== Protein SGT1 homolog (SUGT1), Homo sapiens (entries 1 to 265 of 1060) ==

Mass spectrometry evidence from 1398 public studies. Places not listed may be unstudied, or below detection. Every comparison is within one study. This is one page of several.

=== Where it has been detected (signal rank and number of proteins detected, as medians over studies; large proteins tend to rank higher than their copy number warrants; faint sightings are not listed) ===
• germinal vesicle oocytes: #120 of 6000 (1 study)
• 2-cell embryo: #140 of 6100 (1 study)
• oocytes: #180 of 1900 (1 study)
• blastocyst: #320 of 5800 (1 study)
• lymphoma cell lines: #430 of 9100 (1 study)
• mammary epithelial and breast cancer cell lines: #320 of 4300 (1 study)
• A1847 cells: #330 of 4400 (1 study)
• LX-2 cells: #440 of 7300 (2 studies, 420 to 460)
• OVCAR-8 cells: #400 of 6000 (3 studies, 340 to 760)
• naive pluripotent stem cells: #370 of 4300 (1 study)
• iPSC-derived neuronal cells: #500 of 7600 (1 study)
• C1R cells: #270 of 2200 (1 study)
• SW480 cells: #480 of 6500 (9 studies, middle half 400 to 780)
• hippocampal graft (Homo sapiens with Mus musculus): #530 of 7600 (1 study)
• trophectoderm-like cells: #570 of 8600 (1 study)
• CD8+ CAR-T cells: #500 of 6400 (1 study)
• Ramos cells: #420 of 4500 (5 studies, 150 to 620)
• stem cell-derived cerebral organoids: #470 of 5600 (1 study)
• LS1034 cells: #560 of 7900 (1 study)
• neuroepithelial stem cells: #360 of 3200 (1 study)
• Ewing sarcoma xenograft tumors (Homo sapiens with Mus musculus): #490 of 5600 (1 study)
• SW1990 cells: #560 of 7000 (1 study)
• SCC13 cells: #440 of 4400 (1 study)
• MCF7 and T47D cells: #580 of 7400 (1 study)
• PSN1 cells: #630 of 8900 (1 study)
• type 2 skeletal muscle fibers: #290 of 1900 (1 study)
• KM12L4a cells: #510 of 5600 (1 study)
• KM12SM cells: #560 of 6700 (1 study)
• RC-K8 cells: #600 of 7800 (1 study)
• SNU-C5 cells (Homo sapiens with Escherichia coli): #670 of 9100 (1 study)
• embryonic stem cells: #590 of 7100 (6 studies, 460 to 1100)
• LS180 cells: #730 of 11000 (1 study)
• SNU-C5 cells: #640 of 8000 (1 study)
• KM12C cells: #590 of 6800 (1 study)
• T2 cells: #500 of 4700 (1 study)
• testis: #460 of 3900 (2 studies, 360 to 570)
• NALM-6 cells: #680 of 8100 (1 study)
• HAP1 cells: #630 of 7100 (11 studies, middle half 570 to 700)
• Patu-T cells: #400 of 2800 (1 study)
• NT2 cells: #590 of 6100 (2 studies, 510 to 680)
• neural stem cells: #700 of 8400 (2 studies, 550 to 850)
• H1299 cells: #650 of 7300 (3 studies, 440 to 680)
• HT-29 cells: #650 of 7100 (6 studies, 610 to 2500)
• LP-1 cells: #700 of 8100 (1 study)
• embryoid bodies: #670 of 7200 (1 study)
• UM-UC-3 cells: #510 of 4100 (2 studies, 390 to 630)
• A2780 cells: #620 of 6100 (4 studies, 460 to 760)
• 293T cells (Homo sapiens with Severe acute respiratory syndrome coronavirus 2): #700 of 7600 (1 study)
• SD-1 cells: #610 of 5700 (1 study)
• Jurkat cells: #600 of 5600 (19 studies, middle half 500 to 680)
• luminal progenitor cells: #620 of 5800 (1 study)
• HEL92.1.7 cells: #620 of 5800 (1 study)
• 143B cells: #540 of 4500 (1 study)
• ovarian clear cell carcinoma cells: #630 of 6100 (1 study)
• differentiated neurons: #460 of 3200 (1 study)
• Flp-In 293 cells: #710 of 7700 (1 study)
• pancreatic cancer cell lines: #480 of 3500 (1 study)
• dermal microvascular endothelial cells: #670 of 6700 (2 studies, 380 to 970)
• giant cell tumor of bone cells: #690 of 7000 (1 study)
• induced pluripotent stem cells: #690 of 7000 (20 studies, middle half 550 to 860)
• hTERT RPE-1 cells: #700 of 7100 (3 studies, 610 to 1000)
• LM3 cells: #600 of 5300 (1 study)
• lymphoblastoid cells: #500 of 3600 (2 studies, 420 to 590)
• GP2d cells: #660 of 6200 (1 study)
• K029A cells: #690 of 6600 (1 study)
• WM239A cells: #720 of 7200 (1 study)
• HCT116 cells: #610 of 5100 (34 studies, middle half 510 to 710)
• reticulocytes: #290 of 1200 (1 study)
• KBM-7 cells: #740 of 7500 (1 study)
• activated CD4+ T cells: #500 of 3400 (1 study)
• RS4;11 cells: #660 of 5800 (1 study)
• iPSC-derived retinal pigment epithelium: #750 of 7600 (1 study)
• TT cells: #790 of 8100 (1 study)
• MFM223 and MDA-MB-231 cells: #730 of 6900 (1 study)
• SW620 cells: #620 of 5000 (6 studies, 470 to 750)
• HMy2.C1R cells: #770 of 7700 (1 study)
• UT-7 cells: #680 of 5900 (1 study)
• skin-derived mast cells: #570 of 4100 (1 study)
• LS174T cells: #610 of 4700 (2 studies, 520 to 710)
• NB1 cells: #820 of 8300 (2 studies, 610 to 1000)
• Panc-1 cells: #680 of 5600 (8 studies, middle half 570 to 760)
• OE19 cells: #520 of 3200 (1 study)
• U937 cells: #670 of 5400 (6 studies, 530 to 1100)
• H9 embryonic stem cells: #620 of 4600 (1 study)
• iPSC-derived neurons: #750 of 6800 (6 studies, 470 to 2300)
• hematopoietic stem cells: #540 of 3500 (1 study)
• HGEK-16 gingival keratinocytes (Homo sapiens with Aggregatibacter actinomycetemcomitans): #530 of 3300 (1 study)
• decidua: #400 of 1900 (1 study)
• OPM-2 cells: #840 of 8100 (1 study)
• HMEC-1 cells: #540 of 3300 (1 study)
• leukemic stem/progenitor cells: #830 of 7800 (1 study)
• iPSC-derived neural cells: #850 of 8300 (1 study)
• Caco-2 cells (Homo sapiens with Severe acute respiratory syndrome coronavirus 2): #670 of 5100 (4 studies, 580 to 760)
• lentoid bodies: #880 of 8700 (1 study)
• SKOV3-IP1 cells: #750 of 6300 (1 study)
• MOLM-13 cells: #660 of 4800 (4 studies, 530 to 950)
• DLD-1 cells: #620 of 4200 (8 studies, middle half 500 to 860)
• JeKo-1 cells: #710 of 5500 (1 study)
• MEG-01 cells: #820 of 7300 (2 studies, 550 to 1100)
• SU-DIPGXIII cells: #490 of 2600 (1 study)
• osteosarcoma cells: #810 of 7100 (1 study)
• HGEK-16 gingival keratinocytes (Homo sapiens with Aggregatibacter aphrophilus): #560 of 3300 (1 study)
• PL-21 cells: #730 of 5700 (1 study)
• kidney tubular epithelial cells: #930 of 9200 (1 study)
• Kasumi-1 cells: #650 of 4500 (3 studies, 540 to 890)
• fibroblasts (Homo sapiens with human cytomegalovirus): #790 of 6600 (1 study)
• endothelial colony forming cells: #890 of 8300 (1 study)
• AC16 cells (Homo sapiens with Severe acute respiratory syndrome coronavirus 2): #640 of 4400 (1 study)
• neuroblastoma cells: #510 of 2700 (2 studies, 240 to 780)
• trophoblast stem cells: #710 of 5200 (2 studies, 420 to 990)
• MRC-5 cells (Homo sapiens with Simian adenovirus Y25 with Severe acute respiratory syndrome coronavirus 2): #750 of 5900 (1 study)
• CCRF-CEM cells: #590 of 3600 (1 study)
• ALL-SIL cells: #560 of 3300 (1 study)
• OECM-1 cells: #800 of 6700 (1 study)
• HUVEC: #770 of 6000 (7 studies, 330 to 1500)
• KG-1 cells: #770 of 6000 (1 study)
• SW1463 cells: #920 of 8600 (1 study)
• AC16 cells: #800 of 6500 (2 studies, 770 to 830)
• BeWo b30 cells: #630 of 4000 (1 study)
• A549 cells (Homo sapiens with Simian adenovirus Y25 with Severe acute respiratory syndrome coronavirus 2): #800 of 6400 (1 study)
• HEK293 Flp-In cells: #920 of 8400 (1 study)
• RKO cells: #720 of 5200 (9 studies, middle half 640 to 970)
• RPTEC/TERT1 cells: #580 of 3300 (2 studies, 540 to 620)
• MD55A3 cells: #880 of 7700 (1 study)
• dermal lymphatic endothelial cells: #690 of 4600 (1 study)
• cervical squamous cell carcinoma cells: #820 of 6300 (1 study)
• cortical organoids: #710 of 4800 (5 studies, 540 to 1400)
• NCI-H292 cells: #790 of 6000 (1 study)
• HSB-2 cells: #590 of 3300 (1 study)
• bladder cancer cell lines: #720 of 4900 (1 study)
• PLB-985 cells: #790 of 5900 (1 study)
• ML-2 cells: #780 of 5800 (1 study)
• HFFF2 cells (Homo sapiens with Human betaherpesvirus 5): #850 of 6800 (1 study)
• OCI-Ly1 cells: #920 of 7900 (1 study)
• 1BR3-hTERT cells: #890 of 7400 (1 study)
• Caco-2 cells: #700 of 4500 (7 studies, 580 to 1500)
• iPSC-derived cortical neurons: #770 of 5500 (2 studies, 500 to 1100)
• aortic smooth muscle cells: #760 of 5300 (1 study)
• IGROV1 cells: #760 of 5200 (1 study)
• HGEK-16 gingival keratinocytes: #580 of 3100 (1 study)
• SIG-M5 cells: #800 of 5800 (1 study)
• HEK293T cells: #750 of 5100 (48 studies, middle half 600 to 890)
• BJ-5ta cells: #850 of 6400 (1 study)
• BT-549 cells: #820 of 5900 (4 studies, 640 to 1300)
• Huh7 cells: #890 of 7000 (12 studies, middle half 650 to 1100)
• KG-1a cells: #820 of 6000 (1 study)
• brain microvascular endothelial cells: #750 of 4900 (5 studies, 630 to 980)
• Huh-7 Lunet cells: #560 of 2700 (1 study)
• HFFF-TERT fibroblasts (Homo sapiens with Human betaherpesvirus 5): #900 of 7000 (2 studies, 840 to 960)
• SW48 cells: #620 of 3400 (1 study)
• HGEK-16 gingival keratinocytes (Homo sapiens with Aggregatibacter aphrophilus with Aggregatibacter actinomycetemcomitans): #620 of 3300 (1 study)
• COR-L24 cells: #1000 of 8500 (1 study)
• iPSC-derived midbrain dopaminergic neurons: #890 of 6800 (2 studies, 720 to 1100)
• T-REx-293 cells: #910 of 7100 (2 studies, 680 to 1100)
• mobilized peripheral blood CD34+ cells: #990 of 8300 (1 study)
• Hs 766T cells: #530 of 2400 (2 studies, 390 to 680)
• premotor cortex: #660 of 3700 (1 study)
• SiHa cells (Homo sapiens with Human papillomavirus type 16): #680 of 3900 (1 study)
• SUIT-2.028 cells: #460 of 1700 (1 study)
• A375R cells: #830 of 5600 (1 study)
• A673 cells: #850 of 5900 (2 studies, 440 to 1300)
• SET-2 cells: #850 of 5900 (1 study)
• NB4 cells: #770 of 4900 (2 studies, 720 to 830)
• HFFF-TERT fibroblasts (Homo sapiens with Vaccinia virus): #920 of 6900 (2 studies, 740 to 1100)
• iPSC-derived astrocytes (Homo sapiens with JC polyomavirus): #960 of 7600 (1 study)
• iPS cells: #640 of 3400 (5 studies, 310 to 680)
• ERα-CALUX cells: #760 of 4700 (1 study)
• cholangiocytes: #960 of 7500 (1 study)
• BT40 cells: #760 of 4600 (1 study)
• mesenchymal stem cells: #880 of 6300 (3 studies, 740 to 1100)
• SK-N-BE(2) cells: #910 of 6600 (2 studies, 760 to 1100)
• low-grade serous ovarian cancer cells: #650 of 3400 (1 study)
• HBEC3-KT cells: #760 of 4600 (1 study)
• RCC4 cells: #890 of 6300 (1 study)
• OCI-AML2 cells: #810 of 5200 (2 studies, 720 to 910)
• SNU-423 cells: #910 of 6600 (1 study)
• Calu-3 cells (Homo sapiens with Severe acute respiratory syndrome coronavirus 2): #970 of 7400 (4 studies, 600 to 1300)
• osteoblasts: #950 of 7100 (1 study)
• hESC-derived organoids: #960 of 7200 (1 study)
• HFF-1 cells (Homo sapiens with Human betaherpesvirus 5): #810 of 5100 (1 study)
• meibomian gland carcinoma cells: #700 of 3800 (1 study)
• SUM159PT cells: #850 of 5600 (5 studies, 800 to 2600)
• SeAx cells: #670 of 3500 (1 study)
• neural progenitor cells: #860 of 5700 (5 studies, 790 to 1000)
• A375 cells: #870 of 5800 (15 studies, middle half 610 to 1000)
• HaCaT cells (Homo sapiens with Human alphaherpesvirus 1): #870 of 5800 (1 study)
• induced neurons: #880 of 5900 (5 studies, 660 to 1400)
• U2OS cells: #810 of 5000 (19 studies, middle half 640 to 920)
• HFFF-TERT fibroblasts: #960 of 6900 (2 studies, 810 to 1100)
• LM2 cells: #990 of 7400 (1 study)
• HL-60 cells: #780 of 4600 (6 studies, 640 to 1100)
• MIA PaCa-2 cells: #830 of 5200 (12 studies, middle half 740 to 1000)
• T24 cells: #760 of 4400 (4 studies, 540 to 2800)
• 293T cells: #850 of 5400 (2 studies, 720 to 970)
• SUIT-2 cells: #560 of 2300 (2 studies, 540 to 570)
• HaCaT cells: #730 of 3900 (7 studies, 510 to 1300)
• GSC456 glioblastoma stem cells: #970 of 7000 (1 study)
• prostate cancer cells: #980 of 7100 (3 studies, 900 to 2300)
• HCA2 fibroblasts: #520 of 2000 (1 study)
• ChiPS4 cells: #720 of 3900 (1 study)
• KARPAS-45 cells: #680 of 3400 (1 study)
• SNU-387 cells: #930 of 6300 (2 studies, 750 to 1100)
• renal proximal tubular epithelial cells (Homo sapiens with BK polyomavirus): #1000 of 7500 (1 study)
• small airway: #600 of 2600 (1 study)
• ventricular zone: #600 of 2600 (1 study)
• pancreatic neuroendocrine neoplasm: #980 of 7000 (1 study)
• VL-17A cells: #920 of 6100 (1 study)
• SK-N-SH cells (Homo sapiens with Severe acute respiratory syndrome coronavirus 2): #810 of 4600 (1 study)
• NT2-D1 cells: #820 of 4800 (1 study)
• ARPE-19 cells: #960 of 6600 (2 studies, 540 to 1400)
• 1321N1 cells: #1200 of 11000 (1 study)
• renal proximal tubular epithelial cells: #1000 of 7500 (1 study)
• SK-N-BE(2) cells (Homo sapiens with Human alphaherpesvirus 3): #890 of 5600 (1 study)
• MEL202 R625G-DEG cells: #1100 of 7900 (1 study)
• Capan-2 cells: #590 of 2400 (3 studies, 490 to 880)
• EOL-1 cells: #910 of 5900 (1 study)
• HLE-B3 cells: #810 of 4600 (1 study)
• PEER cells: #700 of 3400 (1 study)
• SKM-1 cells: #930 of 6000 (1 study)
• U1 cells (Homo sapiens with Human immunodeficiency virus 1): #960 of 6400 (1 study)
• K562 cells: #930 of 5900 (23 studies, middle half 660 to 1100)
• intrahepatic cholangiocarcinoma cell lines: #620 of 2700 (1 study)
• RMG-1 cells: #610 of 2500 (1 study)
• ES-2 cells: #840 of 4800 (1 study)
• SK-MEL-147 cells: #1100 of 8000 (1 study)
• double-positive cells: #920 of 5800 (1 study)
• monocyte-derived mature dendritic cells (Homo sapiens with Human alphaherpesvirus 2): #760 of 3900 (1 study)
• HPNE cells: #860 of 4900 (1 study)
• iPSC-derived myoblasts: #930 of 5700 (1 study)
• urothelial tumor cells: #750 of 3700 (1 study)
• mesangial cells: #1000 of 6800 (1 study)
• NCI-H1568 cells: #1000 of 7200 (1 study)
• HK-2 cells (Homo sapiens with Severe acute respiratory syndrome coronavirus 2): #810 of 4300 (1 study)
• H441 cells: #1100 of 7600 (3 studies, 660 to 1200)
• pluripotent stem cell-derived neurons: #790 of 4100 (1 study)
• iPSC-derived dopaminergic neurons: #1200 of 8800 (1 study)
• cartilage chondrocytes: #690 of 3100 (1 study)
• Mono-Mac-6 cells: #960 of 6000 (1 study)
• dorsolateral prefrontal cortex: #660 of 2800 (1 study)
• medulloblastoma: #1100 of 7700 (2 studies, 830 to 1400)
• iPSC-derived cardiomyocyte differentiation culture: #820 of 4400 (1 study)
• BEAS-2B cells: #890 of 5100 (2 studies, 780 to 1000)
• induced regulatory T cells: #740 of 3500 (1 study)
• P12-ICHIKAWA cells: #720 of 3300 (1 study)
• microglia: #1100 of 7200 (1 study)
• neurons: #950 of 5800 (1 study)
• LUHMES cells: #860 of 4700 (2 studies, 820 to 920)
• HEK293 cells: #930 of 5400 (53 studies, middle half 690 to 1200)
• cancer cell lines: #1100 of 6900 (2 studies, 800 to 1300)
• coronary artery endothelial cells: #790 of 3900 (4 studies, 580 to 1200)
• mature monocyte-derived dendritic cells: #780 of 3800 (1 study)
• MM6 cells: #980 of 5900 (1 study)
• DAOY cells: #980 of 5900 (2 studies, 720 to 1200)
• Huh7 cells (Homo sapiens with Severe acute respiratory syndrome coronavirus 2): #980 of 5900 (2 studies, 860 to 1100)
• LOUCY cells: #770 of 3600 (1 study)
• monocyte-derived mature dendritic cells (Homo sapiens with Human alphaherpesvirus 1): #800 of 3900 (1 study)
• OVCAR-3 cells: #1100 of 7300 (3 studies, 1000 to 4100)
• RT-112 cells: #650 of 2600 (2 studies, 560 to 740)
• C-28/I2 cells: #800 of 3800 (1 study)
• SUP-T1 cells: #670 of 2700 (2 studies, 620 to 720)
• gastric cancer cell lines: #1100 of 7500 (1 study)
• NCM460 cells: #470 of 1300 (1 study)
• RPMI-8226 cells: #1000 of 6200 (2 studies, 710 to 1300)
• umbilical vein endothelial cells: #830 of 4100 (6 studies, 610 to 1600)
• ABC-1 cells: #750 of 3300 (1 study)